== Rattus norvegicus Fibronectin (Fn1) ==

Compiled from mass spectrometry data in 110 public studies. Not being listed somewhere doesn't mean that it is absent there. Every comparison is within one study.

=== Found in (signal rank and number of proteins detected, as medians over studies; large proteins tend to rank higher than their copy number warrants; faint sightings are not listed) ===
bone marrow mesenchymal stromal cells — rank 5 of 7300 (1 study)
biotube graft — rank 8 of 1600 (1 study)
cardiomyocyte-neuron co-culture — rank 18 of 2500 (1 study)
primitive heart tube — rank 31 of 7100 (1 study)
skin — rank 13 of 780 (1 study)
heart primordium — rank 47 of 7200 (1 study)
liver microtissues — rank 20 of 880 (1 study)
cerebrospinal fluid — rank 22 of 730 (2 studies, 14 to 29)
cardiac fibroblasts — rank 55 of 2800 (1 study)
urine — rank 46 of 1900 (1 study)
blood serum — rank 48 of 660 (2 studies, 45 to 51)
blood — rank 75 of 1400 (1 study)
C6 cells — rank 84 of 1300 (1 study)
blood plasma — rank 35 of 230 (3 studies, 28 to 48)
INS-1E cells — rank 190 of 6300 (2 studies, 170 to 210)
colon — rank 110 of 1800 (1 study)
lung — rank 220 of 5100 (3 studies, 170 to 1000)
tendon — rank 50 of 220 (1 study)
glomerulus — rank 310 of 6200 (1 study)
cardiomyocytes — rank 250 of 3500 (4 studies, 27 to 740)
neurointermediate lobe of pituitary — rank 400 of 7400 (2 studies, 370 to 440)
astrocytes — rank 250 of 2200 (2 studies, 170 to 340)
spleen — rank 290 of 2600 (1 study)
periodontal ligament — rank 82 of 190 (1 study)
cochlea — rank 270 of 2000 (1 study)
heart left ventricle — rank 380 of 3300 (4 studies, 160 to 850)
ovary — rank 350 of 2400 (1 study)
Sertoli cells — rank 470 of 4400 (1 study)
atrial cardiomyocytes — rank 470 of 4400 (1 study)
bronchoalveolar lavage fluid — rank 260 of 1100 (1 study)
prostate — rank 530 of 3900 (1 study)
skeletal muscle — rank 480 of 2600 (2 studies, 350 to 600)
INS-1 cells — rank 680 of 5000 (1 study)
liver — rank 580 of 3300 (13 studies, middle half 400 to 680)
left atrium — rank 890 of 5600 (1 study)
heart ventricle — rank 550 of 2100 (1 study)
kidney — rank 790 of 4000 (6 studies, 580 to 1400)
heart — rank 720 of 3200 (10 studies, middle half 490 to 850)
right atrium — rank 970 of 5700 (1 study)
RCS cells — rank 750 of 3400 (1 study)
INS-1 832/13 cells — rank 820 of 3200 (1 study)
right ventricle — rank 830 of 3200 (2 studies, 490 to 1200)
intestinal fluid — rank 330 of 480 (1 study)
primary hepatocytes — rank 710 of 2200 (1 study)
thymus — rank 1100 of 3800 (1 study)
R28 cells — rank 1200 of 4200 (1 study)
frontal cortex — rank 1600 of 6700 (1 study)
testis — rank 1100 of 3000 (4 studies, 920 to 1400)
left ventricle — rank 1500 of 5400 (1 study)
muscle — rank 880 of 1400 (1 study)
trigeminal ganglion — rank 1600 of 4800 (1 study)
lateral septum — rank 1600 of 3800 (1 study)
PC12 cells — rank 1700 of 3900 (1 study)
submandibular gland — rank 1900 of 4700 (1 study)
cerebellum molecular layer — rank 2100 of 5100 (1 study)
hippocampus — rank 3100 of 8000 (3 studies, 3100 to 4900)
spinal cord — rank 2900 of 6600 (3 studies, 240 to 3100)
cerebellar white matter — rank 2600 of 4900 (1 study)
brain — rank 2400 of 3900 (3 studies, 1800 to 5600)
medial prefrontal cortex — rank 2600 of 4500 (1 study)
cerebral cortex — rank 2700 of 3900 (1 study)
cultured neuronal cells — rank 3500 of 6300 (1 study)
spermatids — rank 2900 of 4200 (1 study)

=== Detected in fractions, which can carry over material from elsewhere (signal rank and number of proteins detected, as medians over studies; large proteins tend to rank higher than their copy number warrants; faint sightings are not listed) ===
C6 cells, culture medium — rank 1 of 630 (1 study)
L6 myoblasts, membranes — rank 6 of 6200 (1 study)
C6 cells, extracellular vesicles — rank 2 of 140 (1 study)
adrenal cortex, extracellular matrix — rank 5 of 170 (1 study)
cultured neuronal cells, culture medium — rank 39 of 2900 (1 study)
blood plasma, depleted of abundant proteins — rank 44 of 2800 (2 studies, 25 to 63)
INS-1E cells, nucleus — rank 81 of 9300 (1 study)
neonatal ventricular myocytes, culture medium — rank 33 of 620 (1 study)
cardiomyocytes, membranes and myofilaments — rank 56 of 1500 (1 study)
INS-1E cells, membranes — rank 150 of 9300 (1 study)
spleen, extracellular matrix extract — rank 61 of 480 (1 study)
urine, extracellular vesicles — rank 69 of 410 (1 study)
right ventricle, mitochondria — rank 220 of 2500 (1 study)
primary hepatocytes, culture medium — rank 120 of 720 (1 study)
NCI-H358 cells in decellularized lung scaffold, extracellular matrix extract (Homo sapiens with Rattus norvegicus) — rank 370 of 3000 (1 study)
PC12 cells, culture medium — rank 360 of 1600 (2 studies, 190 to 540)
liver, microsomes — rank 980 of 5400 (1 study)
INS-1E cells, cytoplasm — rank 1500 of 6800 (1 study)

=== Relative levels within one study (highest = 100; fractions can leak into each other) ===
left atrium 100, right atrium 89, right ventricle 75, left ventricle 46
lung 100, spleen 71, heart 59, liver 51, down to brain 3
lung 100, skeletal muscle 54, kidney 37, testis 10
fractions of INS-1E cells: nucleus 100, membranes 37, whole 26, cytoplasm 3

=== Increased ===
Walker 256 tumour-bearing vs healthy control, both sedentary [blood serum of adult rats]: 4.2x (n=5)
trained Walker 256 tumour-bearing vs healthy sedentary control [blood serum of adult rats]: 5x (n=5)
0.5 mg/m3 NM-403 MWCNT inhalation vs unexposed, 3 days after exposure [bronchoalveolar lavage fluid of adult female Sprague Dawley rats]: 8.4x (n=3)
bile acid diet (1% w/w, 10 days) vs control diet [colonic epithelial cells isolated from male Wistar Munich rats]: 1.5x (n=5)
nanoceria vs untreated [rat H9c2 myoblast cells]: 1.5x (n=3)
myocardial infarction vs sham operation, 15 days after operation [heart tissue of rats]: 2.8x (n=3)
15 days vs day of myocardial infarction, untreated [heart tissue of rats]: 2.1x (n=3)
doxorubicin vs saline [hearts of young Sprague-Dawley rats, males and females pooled]: 1.7x (n=6)
4 h after 13.5 min ischemia-reperfusion vs early time point, without preconditioning [left ventricular myocardium of adult male Sprague-Dawley rats]: 2.2x (n=8)
3 h after oleic acid vs before treatment [lung tissue of rats]: 1.8x (n=3)
Tbx18 transduction vs GFP transduction [neonatal rat ventricular myocytes in culture]: 3.2x (n=5)
ATG5 knockout vs wild type [rat PC12 cells (total cell lysate)]: quantified only in ATG5 KO (n=3)
3D spheroid culture vs 2D monolayer culture [primary cells from DMBA-induced mammary tumours of female Wistar rats, expanded in culture]: 3.3x (n=5)
spinal cord injury vs sham-operated control [T10 spinal cord tissue of adult female rats]: 7.5x (n=3)

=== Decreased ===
angiotumoroid (tumor cells plus microvascular fragments) vs tumor cell spheroid [angiotumoroids of primary rat breast tumor cells co-cultured with adipose-derived microvascular fragments in low-attachment culture vs spheroids of primary rat breast tumor cells grown in low-attachment culture]: 2.2x (n=4)
ischemic preconditioning vs no preconditioning, 4 h after reperfusion from 13.5 min ischemia [left ventricular myocardium of adult male Sprague-Dawley rats]: 1.9x (n=8)
collagenase (24 h) vs untreated [precision-cut liver slices from adult Wistar rats cultured ex vivo]: 3.1x (n=3)
collagenase plus benzonase (24 h) vs untreated [precision-cut liver slices from adult Wistar rats cultured ex vivo]: 3x (n=3)
750 µM phenobarbital (72 h) vs untreated [rat 3D liver microtissues (spheroids of hepatocytes)]: 1.4x (n=4)

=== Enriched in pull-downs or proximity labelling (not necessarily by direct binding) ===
PDE2A2-mCherry pull-down vs mCherry alone [RFP-Trap pull-downs from neonatal rat ventricular myocytes]: 2.6x (n=3)
PDE3A1-mCherry pull-down vs mCherry alone [RFP-Trap pull-downs from neonatal rat ventricular myocytes]: 8.1x (n=3)
PDE3A2-mCherry pull-down vs mCherry alone [RFP-Trap pull-downs from neonatal rat ventricular myocytes]: 3.1x (n=3)
Cypher-BioID2 pull-down vs BioID2 alone [streptavidin pull-downs of biotinylated proteins from neonatal rat ventricular cardiomyocytes expressing BioID2]: 5x (n=3)

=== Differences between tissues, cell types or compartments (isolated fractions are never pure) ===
outer fraction vs inner fraction [decellularized extracellular matrix from adult Sprague-Dawley rat adrenal cortex]: 1.7x lower (n=6)
C6 glioma cells vs astrocytes [Rattus norvegicus]: 1.8x lower (n=11)
cardiac fibroblasts vs cardiomyocytes [Rattus norvegicus]: 3.1x higher (n=3)
defect callus with scaffold vs contralateral bone, non-diabetic rats, 21 days [femoral bone tissue of rats]: 1.9x higher (n=4)
defect callus with scaffold vs contralateral bone, diabetic rats, 21 days [femoral bone tissue of rats]: 1.5x higher (n=4)
cytoplasm vs total lysate [Rattus norvegicus INS-1E cells]: 9.7x lower (n=3)
nucleus vs total lysate [Rattus norvegicus INS-1E cells]: 3.7x higher (n=3)
tubules vs glomeruli, after ex vivo perifusion [Rattus norvegicus]: 130x lower (n=3)
left atrium vs left ventricle [heart tissue of rats]: 2x higher (n=3)
liver vs brain [Rattus norvegicus]: 14x higher (n=8, technical repeats)
lung vs kidney [Rattus norvegicus]: 2.5x higher (n=4)
skeletal muscle vs liver, both fresh frozen [Rattus norvegicus]: 2.6x lower (n=4)
leg muscle vs kidney [Rattus norvegicus]: 1.6x higher (n=4)
testis vs liver, both fresh frozen [Rattus norvegicus]: 2.5x lower (n=4)
testis vs kidney [Rattus norvegicus]: 3.5x lower (n=4)